Double-strand-break repair protein rad21 homolog (RAD21), Sus scrofa [F1S1K0]

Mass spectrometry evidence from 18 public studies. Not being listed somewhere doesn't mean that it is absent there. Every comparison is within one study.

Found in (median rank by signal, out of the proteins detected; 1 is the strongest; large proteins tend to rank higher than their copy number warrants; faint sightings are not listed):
- breast [rank 290 of 2200 (1 study)]
- liver [rank 1200 of 5600 (1 study)]
- endometrium [rank 1200 of 5100 (1 study)]
- peripheral blood mononuclear cells [rank 950 of 2800 (1 study)]
- airway leukocytes [rank 930 of 2400 (1 study)]
- stomach fundus [rank 1200 of 2400 (1 study)]
- ileum [rank 1400 of 3300 (1 study)]
- lung [rank 1700 of 4200 (2 studies, 1200 to 2200)]
- longissimus dorsi muscle [rank 1900 of 5100 (1 study)]
- lung [rank 1900 of 4600 (1 study)]
- granulosa cells [rank 1900 of 3700 (2 studies, 1600 to 2200)]
- pancreatic ductal organoids [rank 2900 of 8300 (1 study)]
- lung lower lobe [rank 1900 of 3200 (1 study)]
- lung upper lobe [rank 1900 of 2900 (1 study)]
- cecum [rank 2100 of 3500 (1 study)]
- pancreas [rank 2800 of 6500 (2 studies, 2400 to 3300)]
- proximal colon [rank 2200 of 3500 (1 study)]
- distal colon [rank 2200 of 3200 (1 study)]
- jejunum [rank 2300 of 3500 (1 study)]
- right ventricle [rank 2800 of 5000 (1 study)]
- right atrium [rank 3000 of 5200 (1 study)]
- left ventricle [rank 3000 of 5000 (1 study)]
- left atrium [rank 3000 of 5200 (1 study)]
- pituitary gland [rank 3400 of 6400 (1 study)]
- anterior pituitary cells [rank 3500 of 6400 (1 study)]

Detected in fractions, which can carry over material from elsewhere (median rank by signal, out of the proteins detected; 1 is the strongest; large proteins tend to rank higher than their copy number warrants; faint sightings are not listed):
- breast, decellularized extracellular matrix [rank 100 of 1300 (1 study)]

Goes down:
- longissimus dorsi muscle of large-body Lijiang pigs | 6 months vs 0 months old, large-body Lijiang pigs | 2.7-fold (n=3)
- longissimus dorsi muscle of small-body Lijiang pigs | 6 months vs 0 months old, small-body Lijiang pigs | 1.6-fold (n=3)